Title: lhy cca1 double mutant versus wild-type Arabidopsis thaliana rosettes under 15 min twilight

LHY and CCA1 are partially redundant MYB transcription factors that act in the morning as part of the plant circadian clock. Wild-type Col-0 and lhy cca1 plants were grown under 12 h light/12 h dark cycles in which LED light intensity ramped up and down over 15 min at dawn and dusk. Rosettes were harvested at ZT23, one hour before dawn.

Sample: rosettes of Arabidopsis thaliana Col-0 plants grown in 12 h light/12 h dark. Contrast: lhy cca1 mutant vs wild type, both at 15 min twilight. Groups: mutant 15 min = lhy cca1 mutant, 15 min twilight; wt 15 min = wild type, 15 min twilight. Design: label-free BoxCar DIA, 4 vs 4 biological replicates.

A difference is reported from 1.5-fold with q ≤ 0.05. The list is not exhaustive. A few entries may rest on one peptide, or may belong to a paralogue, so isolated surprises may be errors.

Of 5468 proteins tested, 25 were higher and 17 lower in “mutant 15 min” than in “wt 15 min”.

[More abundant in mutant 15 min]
Large ribosomal subunit protein P2x (RPP2C) | 5.5x, 4/4 agree, q=0.006
Peroxidase 49 (PER49) | 4.7x, 4/4 agree, q=0.03
Peroxidase 22 (PER22) | 3.8x, 4/4 agree, q=0.009
Peroxidase 30 (PER30) | 3.3x, 4/4 agree, q=0.02
Pectinesterase/pectinesterase inhibitor 18 (PME18) | 3x, 4/4 agree, q=0.009
Inactive beta-amylase 9 (BAM9) | 2.9x, 4/4 agree, q=0.0004
Uclacyanin-2 (At2g44790) | 2.7x, 4/4 agree, q=0.03
transmembrane protein (At2g18690) | 2.6x, 4/4 agree, q=0.04
Probable plastid-lipid-associated protein 11, chloroplastic (PAP11) | 2.5x, 4/4 agree, q=0.02
Vegetative storage protein 2 (VSP2) | 2.5x, 4/4 agree, q=0.04
Cytosolic calcium-binding protein 2 (CCaP2) | 2.5x, 4/4 agree, q=0.03
Thylakoid lumenal protein TL20.3, chloroplastic (TL20.3) | 2.2x, 4/4 agree, q=0.0002
Protein SIEVE ELEMENT OCCLUSION A (SEOA) | 2.1x, 4/4 agree, q=0.02
Arogenate dehydratase/prephenate dehydratase 2, chloroplastic (ADT2) | 2x, 4/4 agree, q=0.03
Bifunctional UDP-glucose 4-epimerase and UDP-xylose 4-epimerase 1 (UGE1) | 1.8x, 4/4 agree, q=0.01
Probable disease resistance protein At5g45510 (At5g45510) | 1.7x, 4/4 agree, q=0.05
Methionine aminotransferase BCAT4 (BCAT4) | 1.7x, 4/4 agree, q=0.04
ATP synthase E chain (AT3G01130) | 1.7x, 4/4 agree, q=0.04
MDIS1-interacting receptor like kinase 2 (MIK2) | 1.7x, 4/4 agree, q=0.01
Leucine-rich repeat protein FLOR 1 (FLR1) | 1.6x, 4/4 agree, q=0.01
Ferredoxin--NADP reductase, root isozyme 1, chloroplastic (RFNR1) | 1.6x, 4/4 agree, q=0.02
Inositol-3-phosphate synthase isozyme 1 (IPS1) | 1.5x, 4/4 agree, q=0.03
Protein DJ-1 homolog A (DJ1A) | 1.5x, 4/4 agree, q=0.004
Uncharacterized protein At5g48480 (At5g48480) | 1.5x, 4/4 agree, q=0.02
ATP sulfurylase 4, chloroplastic (APS4) | 1.5x, 4/4 agree, q=0.03

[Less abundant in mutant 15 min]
Probable apyrase 5 (APY5) | 8.6x, 4/4 agree, q=0.001
RNA-binding (RRM/RBD/RNP motifs) family protein (At2g21440) | 7.6x, 4/4 agree, q=0.02
Peroxidase 33 (PER33) | 4.4x, 4/4 agree, q=0.01
Endochitinase At2g43590 (At2g43590) | 2.9x, 4/4 agree, q=0.02
Jacalin-related lectin 22 (JAL22) | 2.7x, 4/4 agree, q=0.002
3-ketoacyl-CoA thiolase 1, peroxisomal (KAT1) | 2.6x, 4/4 agree, q=0.01
Sphingoid long-chain bases kinase 2, mitochondrial (LCKB2) | 2.4x, 3/3 agree, q=0.04
15-cis-zeta-carotene isomerase, chloroplastic (Z-ISO) | 1.9x, 4/4 agree, q=0.04
Germin-like protein subfamily 1 member 11 (At5g38940) | 1.9x, 4/4 agree, q=0.004
3-ketoacyl-CoA synthase 19 (KCS19) | 1.9x, 4/4 agree, q=0.03
TRAF-like family protein (At1g58270) | 1.7x, 4/4 agree, q=0.003
Peroxidase 42 (PER42) | 1.7x, 4/4 agree, q=0.02
Protein EARLY RESPONSIVE TO DEHYDRATION 15 (ERD15) | 1.7x, 4/4 agree, q=0.02
Pollen Ole e 1 allergen and extensin family protein (At3g16670) | 1.6x, 4/4 agree, q=0.001
Protein prenylyltransferase superfamily protein (AT3G04830) | 1.6x, 4/4 agree, q=0.04
Chlorophyll a-b binding protein 1, chloroplastic (LHCB1.3) | 1.5x, 4/4 agree, q=0.02

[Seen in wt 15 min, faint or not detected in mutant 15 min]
Alcohol dehydrogenase transcription factor Myb/SANT-like family protein (At2g44730) | 4/4 replicates

Secreted class III peroxidases (PER22, PER30, PER49), pectinesterase PME18 and uclacyanin-2 are higher in the mutant, which points to changes in cell-wall-associated proteins. The apyrase APY5 is strongly lower. Sampling at one time of day means that phase shifts of rhythmic proteins in the clock mutant may contribute.